== Mus musculus UPF0688 protein C1orf174 homolog (Q80WR5) ==

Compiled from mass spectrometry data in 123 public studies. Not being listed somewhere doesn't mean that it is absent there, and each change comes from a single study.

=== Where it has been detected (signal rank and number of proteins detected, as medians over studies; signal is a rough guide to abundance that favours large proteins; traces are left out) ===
• pancreatic cancer organoids [#1600 of 5100 (1 study)]
• blastocyst [#1700 of 5200 (2 studies, 1600 to 1800)]
• hepatocytes [#2100 of 6600 (3 studies, 1000 to 4300)]
• leukemia stem cells [#2200 of 6100 (2 studies, 1300 to 3000)]
• CGR8 cells [#2200 of 6000 (1 study)]
• Paneth cells [#2000 of 4600 (1 study)]
• Paneth cells (Mus musculus with Salmonella enterica) [#2000 of 4600 (1 study)]
• Neuro-2a cells [#1900 of 3500 (1 study)]
• T cells [#3000 of 7400 (1 study)]
• immortalized bone marrow-derived macrophages [#2800 of 6300 (1 study)]
• round spermatids [#2900 of 6100 (2 studies, 2200 to 3600)]
• cancer-associated fibroblasts [#2700 of 5500 (1 study)]
• RAW264.7 cells [#2900 of 5700 (2 studies, 2400 to 3300)]
• retina [#3000 of 6100 (3 studies, 2700 to 3800)]
• activated CD4+ T cells [#2600 of 4400 (1 study)]
• neuroblastoma tumor [#3600 of 8200 (2 studies, 2300 to 4900)]
• spinal cord macrophages [#3700 of 8400 (1 study)]
• glomerulus [#3200 of 6100 (3 studies, 2400 to 3600)]
• naive CD4+ T cells [#2700 of 4200 (2 studies, 2600 to 2800)]
• microglia [#3600 of 7200 (4 studies, 2200 to 3900)]
• MutuDC cells [#3500 of 6400 (1 study)]
• J774A.1 cells [#3300 of 5900 (1 study)]
• marginal zone B cells [#3000 of 4900 (1 study)]
• splenic marginal zone B cells [#3100 of 4900 (1 study)]
• cortical GFP-negative cells [#3000 of 4700 (1 study)]
• intestine [#3400 of 6000 (2 studies, 3000 to 3900)]
• embryonic stem cells [#3400 of 5700 (12 studies, middle half 2900 to 3600)]
• MEF cells [#3200 of 5100 (1 study)]
• spleen [#4100 of 7800 (2 studies, 3000 to 5200)]
• colon epithelial cells [#4000 of 7300 (2 studies, 3900 to 4000)]
• IMG microglial cells [#4000 of 7300 (1 study)]
• pancreas [#4300 of 7900 (1 study)]
• BV-2 cells [#4000 of 7100 (2 studies, 3000 to 5100)]
• liver [#3900 of 6400 (21 studies, middle half 3400 to 4400)]
• pancreatic islets [#4500 of 8500 (2 studies, 3800 to 5300)]
• CD4+ T cells [#4000 of 6600 (2 studies, 3800 to 4200)]
• cardiac outflow tract [#3900 of 6200 (1 study)]
• Th2 cells [#4200 of 7200 (1 study)]
• cytotoxic T cells [#4000 of 6400 (2 studies, 3500 to 4400)]
• kidney tubules [#3900 of 6100 (2 studies, 3400 to 4300)]
• testis [#4600 of 8600 (3 studies, 3600 to 6500)]
• bone marrow-derived macrophages [#4400 of 7800 (3 studies, 2600 to 5300)]
• colon [#4700 of 8800 (1 study)]
• brown adipose tissue [#4500 of 7900 (1 study)]
• posterior presomitic mesoderm [#4400 of 7400 (1 study)]
• CD8+ T cells [#4300 of 6900 (8 studies, middle half 3800 to 4600)]
• kidney glomerulus [#4900 of 8800 (1 study)]
• kidney [#4500 of 7400 (5 studies, 3800 to 5500)]
• somites [#4500 of 7500 (1 study)]
• activated B cells [#4700 of 7800 (2 studies, 3900 to 5400)]
• anterior presomitic mesoderm [#4600 of 7500 (1 study)]
• femur [#4300 of 6200 (1 study)]
• embryo head [#4800 of 7400 (1 study)]
• embryonic fibroblasts [#4900 of 7500 (4 studies, 4500 to 5600)]
• thymus [#5000 of 8000 (1 study)]
• pancreatic cancer cells [#4700 of 7100 (1 study)]
• visceral adipose tissue [#5300 of 8700 (1 study)]
• B16-F10 cells [#4900 of 7400 (1 study)]
• glomeruli [#5700 of 9700 (1 study)]
• subcutaneous adipose tissue [#5500 of 8700 (1 study)]
• spinal cord stem cell cultures [#5200 of 7700 (1 study)]
• podocytes [#5100 of 7400 (1 study)]
• brain [#5900 of 9900 (1 study)]

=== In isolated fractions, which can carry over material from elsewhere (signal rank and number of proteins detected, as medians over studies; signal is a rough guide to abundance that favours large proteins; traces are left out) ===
• embryonic stem cells, chromatin [#900 of 6100 (2 studies, 540 to 1300)]

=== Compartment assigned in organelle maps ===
• nucleus [liver]

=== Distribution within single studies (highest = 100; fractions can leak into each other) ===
• blastocyst 100, morula 61
• microglia 100, BV-2 cells 11, cultured microglia 5
• liver 100, kidney 98, brain 50
• fractions of neural stem cells: nucleus 100, whole 28, cytosol 12

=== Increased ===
• mouse C3H10T1/2 cells; Acly shRNA knockdown vs control: 1.9× (n=3)
• in vitro activated cytotoxic T lymphocytes from mouse, maintained in IL-2; Usp30 knockout vs wild type, both restimulated with anti-CD3 for 4.5 h: 3× (n=4)
• mouse embryonic fibroblasts and early iPSC colonies during reprogramming with Yamanaka factors; day 3 vs day 0 of reprogramming, wild-type: 1.7× (n=3)
• mouse embryonic fibroblasts and early iPSC colonies during reprogramming with Yamanaka factors; day 3 vs day 0 of reprogramming, CYLD-deficient: 1.7× (n=3)
• epiblast-like cells differentiated for 48 h from mouse J1 embryonic stem cells vs naive mouse J1 embryonic stem cells cultured in 2i/LIF; epiblast-like cells (48 h differentiation) vs naive embryonic stem cells, both wild type: 1.7× (n=3)
• intestinal epithelial cells isolated from the colon of mice; wild-type Citrobacter rodentium infection vs uninfected: 1.3× (n=2)
• CD11b-positive microglia isolated from cerebrum of mice; APP NL-G-F knock-in vs wild type, 12 months old: 1.7× (n=3)
• sorted male germ cells from mouse testis; early pachytene vs zygotene spermatocytes: 5.1× (n=3)

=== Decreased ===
• splenic CD23+ B cells from mice, purified and stimulated in vitro; TLR9 ligand added vs none, in wild-type B cells stimulated with anti-IgM and anti-CD40: 1.4× (n=4)
• splenic CD23+ B cells from mice, purified and stimulated in vitro; TLR9 ligand added vs none, in Rock1 knockout B cells stimulated with anti-IgM and anti-CD40: 1.4× (n=4)
• B cells purified from lymph nodes of adult C57BL/6 mice; anti-IgM + anti-CD40 + IL-4 (40 h) vs naive: 1.7× (n=3)
• CD8+ T cells from wild-type mice; CD3/CD28 stimulation for 48 h vs not stimulated, Foxk1 knockout: 1.8× (n=4)
• mouse macrophages in culture; Neisseria OMVs (50 µg/mL, 24 h) vs PBS: 1.8× (n=3)
• MutuDC dendritic cell line from mouse; CpG vs mock: 1.5× (n=3)
• primary hepatocytes isolated from liver of adult male C57BL/6NTac mice and 2D-cultured vs liver of adult male C57BL/6NTac mice; 24 h 2D culture of primary hepatocytes vs whole liver: 2.5× (n=8)
• phagosomes isolated from RAW264.7 mouse macrophages; IFN-γ activation vs resting: 4.5× (n=3)
• spleen of C57BL/6J mice; 4 weeks vs 1 week of age: 1.5× (n=10)
• in vitro polarised CD4+ T cells from spleen and lymph nodes of mice; pathogenic Th2 (TSLP + anti-GITR) vs classical Th2 polarisation, in HDAC1 knockout cells: 1.3× (n=4)

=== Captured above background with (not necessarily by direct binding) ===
• streptavidin pull-downs of nuclear lysates from mouse embryonic stem cells expressing BASU-tagged constructs; CBX1 reader-BASU pull-down vs nuclear BASU alone: 2.5× (n=4)
• streptavidin pull-downs of nuclear lysates from mouse embryonic stem cells expressing BASU-tagged constructs; CBX7 reader-BASU pull-down vs nuclear BASU alone: 2.3× (n=4)

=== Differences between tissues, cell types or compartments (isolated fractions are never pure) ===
• Mus musculus; kidney vs brain: 1.9× higher (n=2)
• Mus musculus; liver vs brain: 2× higher (n=2)
• mouse neural stem cells; nucleus vs whole cell input: 3.3× higher (n=4)
• mouse neural stem cells; nucleus vs cytosol: 6.9× higher (n=4)

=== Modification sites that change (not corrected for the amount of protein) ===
• S100 phosphorylation (Q80WR5): ULK1/ULK2 double knockout mouse embryonic fibroblasts; HBSS starvation (1 h) vs fed DMEM, in ULK1-re-expressing cells: 1.9× higher (n=5)
• S22 phosphorylation (Q80WR5): mouse Ba/F3 pro-B cells expressing JAK2; EPO vs untreated, wild-type JAK2: 4.7× higher (n=4)
• S22 phosphorylation (Q80WR5): mouse Ba/F3 pro-B cells expressing JAK2; ruxolitinib and EPO vs EPO alone, wild-type JAK2: quantified only in WT EPO (n=4)